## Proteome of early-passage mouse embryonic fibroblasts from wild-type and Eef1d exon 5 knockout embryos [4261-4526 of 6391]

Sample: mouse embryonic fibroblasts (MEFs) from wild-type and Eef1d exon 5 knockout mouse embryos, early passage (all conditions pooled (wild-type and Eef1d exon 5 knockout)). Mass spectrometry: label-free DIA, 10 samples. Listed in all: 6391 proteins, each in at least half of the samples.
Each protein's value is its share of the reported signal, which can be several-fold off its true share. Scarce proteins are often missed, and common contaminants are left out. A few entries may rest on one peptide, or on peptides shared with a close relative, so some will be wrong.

Wdr45b (WD repeat domain phosphoinositide-interacting protein 3) [Q9CR39]: 21 ppm; Tsc1 (Hamartin) [Q9EP53]: 21 ppm; Mmgt1 (ER membrane protein complex subunit 5) [Q8K273]: 21 ppm; Rdh13 (Retinol dehydrogenase 13) [Q8CEE7]: 21 ppm; Dipk2a (Divergent protein kinase domain 2A) [Q3USZ8]: 21 ppm; Ehd3 (EH domain-containing protein 3) [Q9QXY6]: 21 ppm; Nkrf (NF-kappa-B-repressing factor) [Q8BY02]: 21 ppm; Sgcb (Beta-sarcoglycan) [P82349]: 21 ppm; Pdp1 ([Pyruvate dehydrogenase [acetyl-transferring]]-phosphatase 1, mitochondrial) [Q3UV70]: 21 ppm; Fem1b (Protein fem-1 homolog B) [Q9Z2G0]: 21 ppm; Aebp2 (Zinc finger protein AEBP2) [Q9Z248]: 21 ppm; Yif1a (Protein YIF1A) [Q91XB7]: 21 ppm; Dtd1 (D-aminoacyl-tRNA deacylase 1) [Q9DD18]: 21 ppm; Ptcd2 (Pentatricopeptide repeat-containing protein 2, mitochondrial) [Q8R3K3]: 21 ppm; Ebp (3-beta-hydroxysteroid-Delta(8),Delta(7)-isomerase) [P70245]: 21 ppm; Ciao1 (Probable cytosolic iron-sulfur protein assembly protein CIAO1) [Q99KN2]: 21 ppm; Mta3 (Metastasis-associated protein MTA3) [Q924K8]: 21 ppm; Kdm4a (Lysine-specific demethylase 4A) [Q8BW72]: 21 ppm; Pcdh19 (Protocadherin-19) [Q80TF3]: 21 ppm.
Tspan31 (Tetraspanin-31) [Q9CQ88]: 21 ppm; Trim27 (Zinc finger protein RFP) [Q62158]: 21 ppm; Yaf2 (YY1-associated factor 2) [Q99LW6]: 21 ppm; Ralb (Ras-related protein Ral-B) [Q9JIW9]: 21 ppm; Rhobtb3 (Rho-related BTB domain-containing protein 3) [Q9CTN4]: 21 ppm; Incenp (Inner centromere protein) [Q9WU62]: 21 ppm; Sra1 (Steroid receptor RNA activator 1) [Q80VJ2]: 21 ppm; Fanci (Fanconi anemia group I protein homolog) [Q8K368]: 21 ppm; Tmem41b (Transmembrane protein 41B) [Q8K1A5]: 21 ppm; Nr2c1 (Nuclear receptor subfamily 2 group C member 1) [Q505F1]: 21 ppm; Nedd4l (E3 ubiquitin-protein ligase NEDD4-like) [Q8CFI0]: 21 ppm; Kdelr2 (ER lumen protein-retaining receptor 2) [Q9CQM2]: 21 ppm; Cog4 (Conserved oligomeric Golgi complex subunit 4) [Q8R1U1]: 21 ppm; Pxk (PX domain-containing protein kinase-like protein) [Q8BX57]: 21 ppm; Ube2a (Ubiquitin-conjugating enzyme E2 A) [Q9Z255]: 21 ppm, found in 7 of 10; Cav2 (Caveolin-2) [Q9WVC3]: 21 ppm; Gripap1 (GRIP1-associated protein 1) [Q8VD04]: 21 ppm; Gga2 (ADP-ribosylation factor-binding protein GGA2) [Q6P5E6]: 21 ppm; Gde1 (Glycerophosphodiester phosphodiesterase 1) [Q9JL56]: 21 ppm.
Hectd3 (E3 ubiquitin-protein ligase HECTD3) [Q3U487]: 21 ppm; Ankrd28 (Serine/threonine-protein phosphatase 6 regulatory ankyrin repeat subunit A) [Q505D1]: 21 ppm; Xpnpep3 (Xaa-Pro aminopeptidase 3) [B7ZMP1]: 21 ppm; Znf592 (Zinc finger protein 592) [Q8BHZ4]: 21 ppm; Taco1 (Translational activator of cytochrome c oxidase 1) [Q8K0Z7]: 21 ppm; Dip2a (Disco-interacting protein 2 homolog A) [Q8BWT5]: 21 ppm; Med22 (Mediator of RNA polymerase II transcription subunit 22) [Q62276]: 21 ppm; Lancl2 (LanC-like protein 2) [Q9JJK2]: 21 ppm; Prnp (Major prion protein) [P04925]: 20 ppm, found in 9 of 10; Dpy19l1 (Protein C-mannosyl-transferase DPY19L1) [A6X919]: 20 ppm; Babam1 (BRISC and BRCA1-A complex member 1) [Q3UI43]: 20 ppm; Fam92a: 20 ppm; Dhps (Deoxyhypusine synthase) [Q3TXU5]: 20 ppm; Zbtb33 (Transcriptional regulator Kaiso) [Q8BN78]: 20 ppm; Med25 (Mediator of RNA polymerase II transcription subunit 25) [Q8VCB2]: 20 ppm; Armt1 (Damage-control phosphatase ARMT1) [A6H630]: 20 ppm; Tmcc3 (Transmembrane and coiled-coil domain protein 3) [Q8R310]: 20 ppm; Sipa1l3 (Signal-induced proliferation-associated 1-like protein 3) [G3X9J0]: 20 ppm; Cbwd1: 20 ppm.
Lrrc20 (Leucine-rich repeat-containing protein 20) [Q8CI70]: 20 ppm; Tyw1 (S-adenosyl-L-methionine-dependent tRNA 4-demethylwyosine synthase TYW1) [Q8BJM7]: 20 ppm; Zyg11b (Protein zyg-11 homolog B) [Q3UFS0]: 20 ppm; Prkg1 (cGMP-dependent protein kinase 1) [P0C605]: 20 ppm; Ikbkg (NF-kappa-B essential modulator) [O88522]: 20 ppm; Elf1 (ETS-related transcription factor Elf-1) [Q60775]: 20 ppm; Senp1 (Sentrin-specific protease 1) [P59110]: 20 ppm; Slc35f6 (Solute carrier family 35 member F6) [Q8VE96]: 20 ppm; Sil1 (Nucleotide exchange factor SIL1) [Q9EPK6]: 20 ppm; Itsn2 (Intersectin-2) [Q9Z0R6]: 20 ppm; Adgrl2 (Adhesion G protein-coupled receptor L2) [Q8JZZ7]: 20 ppm; Ubap1 (Ubiquitin-associated protein 1) [Q8BH48]: 20 ppm; Ikbkb (Inhibitor of nuclear factor kappa-B kinase subunit beta) [O88351]: 20 ppm; Dlg3 (Disks large homolog 3) [P70175]: 20 ppm; Iqgap2 (Ras GTPase-activating-like protein IQGAP2) [Q3UQ44]: 20 ppm; Plin2 (Perilipin-2) [P43883]: 20 ppm; Phf2 (Lysine-specific demethylase PHF2) [Q9WTU0]: 20 ppm; Gpn3 (GPN-loop GTPase 3) [Q9D3W4]: 20 ppm; Abhd16a (Phosphatidylserine lipase ABHD16A) [Q9Z1Q2]: 20 ppm.
Lias (Lipoyl synthase, mitochondrial) [Q99M04]: 20 ppm; Golph3l (Golgi phosphoprotein 3-like) [Q8R088]: 20 ppm; Slc33a1 (Acetyl-coenzyme A transporter 1) [Q99J27]: 20 ppm; Dlk1 (Protein delta homolog 1) [Q09163]: 20 ppm; Nmd3 (60S ribosomal export protein NMD3) [Q99L48]: 20 ppm; Znf148 (Zinc finger protein 148) [Q61624]: 20 ppm; Mtmr10 (Myotubularin-related protein 10) [Q7TPM9]: 20 ppm; Fdxr (NADPH:adrenodoxin oxidoreductase, mitochondrial) [Q61578]: 20 ppm; Abcb1b (ATP-dependent translocase ABCB1) [P06795]: 20 ppm; Haus2 (HAUS augmin-like complex subunit 2) [Q9CQS9]: 20 ppm; Eri3 (ERI1 exoribonuclease 3) [Q8C460]: 20 ppm; Cdk12 (Cyclin-dependent kinase 12) [Q14AX6]: 20 ppm; Ppm1l (Protein phosphatase 1L) [Q8BHN0]: 20 ppm; Taf12 (Transcription initiation factor TFIID subunit 12) [Q8VE65]: 20 ppm; Rbck1 (RanBP-type and C3HC4-type zinc finger-containing protein 1) [Q9WUB0]: 20 ppm; Rnf114 (E3 ubiquitin-protein ligase RNF114) [Q9ET26]: 20 ppm; Cdkn2aip (CDKN2A-interacting protein) [Q8BI72]: 20 ppm; Ube2g1 (Ubiquitin-conjugating enzyme E2 G1) [P62254]: 20 ppm; Cdc42ep4 (Cdc42 effector protein 4) [Q9JM96]: 20 ppm.
Med20 (Mediator of RNA polymerase II transcription subunit 20) [Q9R0X0]: 20 ppm; Gsdme (Gasdermin-E) [Q9Z2D3]: 20 ppm; Frmd6 (FERM domain-containing protein 6) [Q8C0V9]: 20 ppm; Lmcd1 (LIM and cysteine-rich domains protein 1) [Q8VEE1]: 20 ppm; Actg1 (Actin, cytoplasmic 2) [P63260]: 20 ppm; Kmt2a (Histone-lysine N-methyltransferase 2A) [P55200]: 20 ppm; Eif2b2 (Translation initiation factor eIF2B subunit beta) [Q99LD9]: 20 ppm; Syde1 (Rho GTPase-activating protein SYDE1) [Q9DBZ9]: 20 ppm; Cux1: 20 ppm; Tprkb (EKC/KEOPS complex subunit Tprkb) [Q8QZZ7]: 20 ppm; Rars2 (Probable arginine--tRNA ligase, mitochondrial) [Q3U186]: 20 ppm; Cox7c (Cytochrome c oxidase subunit 7C, mitochondrial) [P17665]: 20 ppm, found in 8 of 10; Pip4k2a (Phosphatidylinositol 5-phosphate 4-kinase type-2 alpha) [O70172]: 20 ppm; Flad1 (FAD synthase) [Q8R123]: 20 ppm; Tbc1d1 (TBC1 domain family member 1) [Q60949]: 20 ppm; Dph6 (Diphthine--ammonia ligase) [Q9CQ28]: 19 ppm; Ndnf (Protein NDNF) [Q8C119]: 19 ppm; Ldlrap1 (Low density lipoprotein receptor adapter protein 1) [Q8C142]: 19 ppm; Qrsl1 (Glutamyl-tRNA(Gln) amidotransferase subunit A, mitochondrial) [Q9CZN8]: 19 ppm.
Utp11 (Probable U3 small nucleolar RNA-associated protein 11) [Q9CZJ1]: 19 ppm, found in 9 of 10; Kif3b (Kinesin-like protein KIF3B) [Q61771]: 19 ppm; Cbll1 (E3 ubiquitin-protein ligase Hakai) [Q9JIY2]: 19 ppm; Acss2 (Acetyl-coenzyme A synthetase, cytoplasmic) [Q9QXG4]: 19 ppm; Arid1b (AT-rich interactive domain-containing protein 1B) [E9Q4N7]: 19 ppm; Rabepk (Rab9 effector protein with kelch motifs) [Q8VCH5]: 19 ppm; Map3k4 (Mitogen-activated protein kinase kinase kinase 4) [O08648]: 19 ppm; Znf280c (Zinc finger protein 280C) [Q6P3Y5]: 19 ppm; Mbd2 (Methyl-CpG-binding domain protein 2) [Q9Z2E1]: 19 ppm; Obi1 (ORC ubiquitin ligase 1) [Q8K2Y0]: 19 ppm; Nde1 (Nuclear distribution protein nudE homolog 1) [Q9CZA6]: 19 ppm; Prmt7 (Protein arginine N-methyltransferase 7) [Q922X9]: 19 ppm; Gins3 (DNA replication complex GINS protein PSF3) [Q9CY94]: 19 ppm; Nrbf2 (Nuclear receptor-binding factor 2) [Q8VCQ3]: 19 ppm; Nckipsd (NCK-interacting protein with SH3 domain) [Q9ESJ4]: 19 ppm; Ralgapa1 (Ral GTPase-activating protein subunit alpha-1) [Q6GYP7]: 19 ppm; Ddx3y (ATP-dependent RNA helicase DDX3Y) [Q62095]: 19 ppm, found in 9 of 10; Apbb2 (Amyloid beta precursor protein binding family B member 2) [Q9DBR4]: 19 ppm; Gdap2 (Ganglioside-induced differentiation-associated protein 2) [Q9DBL2]: 19 ppm.
Dhx8 (ATP-dependent RNA helicase DHX8) [A2A4P0]: 19 ppm; Ctif (CBP80/20-dependent translation initiation factor) [Q6PEE2]: 19 ppm; Lrrc42 (Leucine-rich repeat-containing protein 42) [Q8R2U7]: 19 ppm; Rcbtb1 (RCC1 and BTB domain-containing protein 1) [Q6NXM2]: 19 ppm; Aktip (AKT-interacting protein) [Q64362]: 19 ppm; Trappc10 (Trafficking protein particle complex subunit 10) [Q3TLI0]: 19 ppm; Tmem59 (Transmembrane protein 59) [Q9QY73]: 19 ppm; Ankrd27 (Ankyrin repeat domain-containing protein 27) [Q3UMR0]: 19 ppm; Sdc2 (Syndecan-2) [P43407]: 19 ppm; Xrcc4 (DNA repair protein XRCC4) [Q924T3]: 19 ppm; Clptm1l (Lipid scramblase CLPTM1L) [Q8BXA5]: 19 ppm; Bckdhb (2-oxoisovalerate dehydrogenase subunit beta, mitochondrial) [Q6P3A8]: 19 ppm; Cd63 (CD63 antigen) [P41731]: 19 ppm; Zdhhc3 (Palmitoyltransferase ZDHHC3) [Q8R173]: 19 ppm; Selenon (Selenoprotein N) [D3Z2R5]: 19 ppm; Chd8 (Chromodomain-helicase-DNA-binding protein 8) [Q09XV5]: 19 ppm; Parvb (Beta-parvin) [Q9ES46]: 19 ppm, found in 9 of 10; Urod (Uroporphyrinogen decarboxylase) [P70697]: 19 ppm; Tia1 (Cytotoxic granule associated RNA binding protein TIA1) [P52912]: 19 ppm.
Emb (Embigin) [P21995]: 19 ppm; Mib1 (E3 ubiquitin-protein ligase MIB1) [Q80SY4]: 19 ppm; Grem1 (Gremlin-1) [O70326]: 19 ppm; Usp40 (Ubiquitin carboxyl-terminal hydrolase 40) [Q8BWR4]: 19 ppm; Eif2d (Eukaryotic translation initiation factor 2D) [Q61211]: 19 ppm; Golga1 (Golgin subfamily A member 1) [Q9CW79]: 19 ppm; Vps50 (Syndetin) [Q8CI71]: 19 ppm; Ppip5k2 (Inositol hexakisphosphate and diphosphoinositol-pentakisphosphate kinase 2) [Q6ZQB6]: 19 ppm; Chm (Rab proteins geranylgeranyltransferase component A 1) [Q9QXG2]: 19 ppm; Epb41l1 (Band 4.1-like protein 1) [Q9Z2H5]: 19 ppm; Ddx55 (ATP-dependent RNA helicase DDX55) [Q6ZPL9]: 19 ppm; Rpf1 (Ribosome production factor 1) [Q7TND5]: 19 ppm; Rabgap1l (Rab GTPase-activating protein 1-like) [A6H6A9]: 19 ppm; Zbed6 (Zinc finger BED domain-containing protein 6) [D2EAC2]: 19 ppm, found in 9 of 10; Smc5 (Structural maintenance of chromosomes protein 5) [Q8CG46]: 19 ppm; Arhgap10 (Rho GTPase-activating protein 10) [Q6Y5D8]: 19 ppm; Clca3a1 (Calcium-activated chloride channel regulator 3A-1) [Q9QX15]: 19 ppm, found in 9 of 10; Riox1 (Ribosomal oxygenase 1) [Q9JJF3]: 19 ppm; Olfml2b (Olfactomedin-like protein 2B) [Q3V1G4]: 19 ppm, found in 9 of 10.
Tmem120a (Transmembrane protein 120A) [Q8C1E7]: 19 ppm; Smg6 (Telomerase-binding protein EST1A) [P61406]: 19 ppm; Erlec1 (Endoplasmic reticulum lectin 1) [Q8VEH8]: 19 ppm; Homer3 (Homer protein homolog 3) [Q99JP6]: 19 ppm; Nsun6 (tRNA (cytosine(72)-C(5))-methyltransferase NSUN6) [Q7TS68]: 19 ppm; Matn2 (Matrilin-2) [O08746]: 19 ppm; Id1 (DNA-binding protein inhibitor ID-1) [P20067]: 19 ppm, found in 7 of 10; Braf (Serine/threonine-protein kinase B-raf) [P28028]: 19 ppm; Fabp1 (Fatty acid-binding protein, liver) [P12710]: 19 ppm, found in 7 of 10; Nuf2 (Kinetochore protein Nuf2) [Q99P69]: 19 ppm; Dcbld2 (Discoidin, CUB and LCCL domain-containing protein 2) [Q91ZV3]: 19 ppm; Prorsd1 (Prolyl-tRNA synthetase associated domain-containing protein 1) [Q9D820]: 19 ppm; Vps54 (Vacuolar protein sorting-associated protein 54) [Q5SPW0]: 19 ppm, found in 9 of 10; Traf7 (E3 ubiquitin-protein ligase TRAF7) [Q922B6]: 19 ppm; Ankzf1 (tRNA endonuclease ANKZF1) [Q80UU1]: 19 ppm; Tcf3 (Transcription factor E2-alpha) [P15806]: 19 ppm; Inpp5b (Type II inositol 1,4,5-trisphosphate 5-phosphatase) [Q8K337]: 19 ppm; Atp11c (Phospholipid-transporting ATPase 11C) [Q9QZW0]: 19 ppm; Mettl3 (N(6)-adenosine-methyltransferase catalytic subunit METTL3) [Q8C3P7]: 19 ppm.
Hexim1 (Protein HEXIM1) [Q8R409]: 19 ppm; Eef1akmt2 (EEF1A lysine methyltransferase 2) [Q9D853]: 19 ppm; Col16a1 (Collagen alpha-1(XVI) chain) [Q8BLX7]: 19 ppm; Sesn2 (Sestrin-2) [P58043]: 19 ppm; Coil (Coilin) [Q5SU73]: 19 ppm; Phf10 (PHD finger protein 10) [Q9D8M7]: 19 ppm; Mettl21A (Protein N-lysine methyltransferase METTL21A) [Q9CQL0]: 19 ppm; Ezh2 (Histone-lysine N-methyltransferase EZH2) [Q61188]: 19 ppm; Exosc3 (Exosome complex component RRP40) [Q7TQK4]: 19 ppm; Nf1 (Neurofibromin) [Q04690]: 19 ppm; Asb3 (Ankyrin repeat and SOCS box protein 3) [Q9WV72]: 19 ppm; Ggct (Gamma-glutamylcyclotransferase) [Q9D7X8]: 19 ppm; Sfrp1 (Secreted frizzled-related protein 1) [Q8C4U3]: 19 ppm; Mrps35 (Small ribosomal subunit protein mS35) [Q8BJZ4]: 19 ppm; Bcl9l (B-cell CLL/lymphoma 9-like protein) [Q67FY2]: 19 ppm; Ctu1 (Cytoplasmic tRNA 2-thiolation protein 1) [Q99J10]: 19 ppm; Galnt4 (Polypeptide N-acetylgalactosaminyltransferase 4) [O08832]: 19 ppm; Rbl1 (Retinoblastoma-like protein 1) [Q64701]: 18 ppm; Plscr1 (Phospholipid scramblase 1) [Q9JJ00]: 18 ppm, found in 9 of 10.
Snrpb (Small nuclear ribonucleoprotein-associated protein B) [P27048]: 18 ppm; Plat (Tissue-type plasminogen activator) [P11214]: 18 ppm; Klhl42 (Kelch-like protein 42) [Q8BFQ9]: 18 ppm; Ppp6c (Serine/threonine-protein phosphatase 6 catalytic subunit) [Q9CQR6]: 18 ppm; Lars2 (Probable leucine--tRNA ligase, mitochondrial) [Q8VDC0]: 18 ppm; Mat1a (S-adenosylmethionine synthase isoform type-1) [Q91X83]: 18 ppm, found in 6 of 10; Acacb (Acetyl-CoA carboxylase 2) [E9Q4Z2]: 18 ppm, found in 7 of 10; Nbea (Neurobeachin) [Q9EPN1]: 18 ppm; Gpsm1 (G-protein-signaling modulator 1) [Q6IR34]: 18 ppm; Gyg1 (Glycogenin-1) [Q9R062]: 18 ppm; Ccdc186 (Coiled-coil domain-containing protein 186) [Q8C9S4]: 18 ppm; Ireb2 (Iron-responsive element-binding protein 2) [Q811J3]: 18 ppm; Trim24 (Transcription intermediary factor 1-alpha) [Q64127]: 18 ppm; Znf771 (Zinc finger protein 771) [Q8BJ90]: 18 ppm; Ncdn (Neurochondrin) [Q9Z0E0]: 18 ppm; Gbe1 (1,4-alpha-glucan-branching enzyme) [Q9D6Y9]: 18 ppm; Slc7a6os (Probable RNA polymerase II nuclear localization protein SLC7A6OS) [Q7TPE5]: 18 ppm; Wdr89 (WD repeat-containing protein 89) [Q9D0R9]: 18 ppm; Ripk2 (Receptor-interacting serine/threonine-protein kinase 2) [P58801]: 18 ppm.
Sms (Spermine synthase) [P97355]: 18 ppm; Ndufa1 (NADH dehydrogenase [ubiquinone] 1 alpha subcomplex subunit 1) [O35683]: 18 ppm; Clybl (Citramalyl-CoA lyase, mitochondrial) [Q8R4N0]: 18 ppm; Ccdc51 (Mitochondrial potassium channel) [Q3URS9]: 18 ppm; Kat8 (Histone acetyltransferase KAT8) [Q9D1P2]: 18 ppm; Limd1 (LIM domain-containing protein 1) [Q9QXD8]: 18 ppm; Bloc1s5 (Biogenesis of lysosome-related organelles complex 1 subunit 5) [Q8R015]: 18 ppm; Xpo6 (Exportin-6) [Q924Z6]: 18 ppm; Hdac5 (Histone deacetylase 5) [Q9Z2V6]: 18 ppm; Ndufab1 (Acyl carrier protein, mitochondrial) [Q9CR21]: 18 ppm; Dpep1 (Dipeptidase 1) [P31428]: 18 ppm; Akt2 (RAC-beta serine/threonine-protein kinase) [Q60823]: 18 ppm; Ccdc8 (Coiled-coil domain-containing protein 8 homolog) [D3YZV8]: 18 ppm; Tmem209 (Transmembrane protein 209) [Q8BRG8]: 18 ppm; Msantd2 (Myb/SANT-like DNA-binding domain-containing protein 2) [Q6NZR2]: 18 ppm; Cdc42bpa (Serine/threonine-protein kinase MRCK alpha) [Q3UU96]: 18 ppm; Becn1 (Beclin-1) [O88597]: 18 ppm; Tktl1 (Transketolase-like protein 1) [Q99MX0]: 18 ppm; F2r (Proteinase-activated receptor 1) [P30558]: 18 ppm.
Sema3c (Semaphorin-3C) [Q62181]: 18 ppm; Hjurp (Holliday junction recognition protein) [Q6PG16]: 18 ppm; Akt1 (RAC-alpha serine/threonine-protein kinase) [P31750]: 18 ppm; Tgfb2 (Transforming growth factor beta-2 proprotein) [P27090]: 18 ppm, found in 9 of 10; Rcc1l (RCC1-like G exchanging factor-like protein) [Q9CYF5]: 18 ppm; Eif1ad (Probable RNA-binding protein EIF1AD) [Q3THJ3]: 18 ppm; Polr3b (DNA-directed RNA polymerase III subunit RPC2) [P59470]: 18 ppm; Mrpl9 (Large ribosomal subunit protein bL9m) [Q99N94]: 18 ppm; Git2 (ARF GTPase-activating protein GIT2) [Q9JLQ2]: 18 ppm; Psen1 (Presenilin-1) [P49769]: 18 ppm; Retreg2 (Reticulophagy regulator 2) [Q6NS82]: 18 ppm; Mkrn2 (E3 ubiquitin-protein ligase makorin-2) [Q9ERV1]: 18 ppm, found in 9 of 10; Rsrc2 (Arginine/serine-rich coiled-coil protein 2) [A2RTL5]: 18 ppm; Ap4m1 (AP-4 complex subunit mu-1) [Q9JKC7]: 18 ppm; Pank4 (4'-phosphopantetheine phosphatase) [Q80YV4]: 18 ppm; Rbm42 (RNA-binding protein 42) [Q91V81]: 18 ppm; Ints8 (Integrator complex subunit 8) [Q80V86]: 18 ppm; Chkb (Choline/ethanolamine kinase) [O55229]: 18 ppm; Pxn (Paxillin) [Q8VI36]: 18 ppm.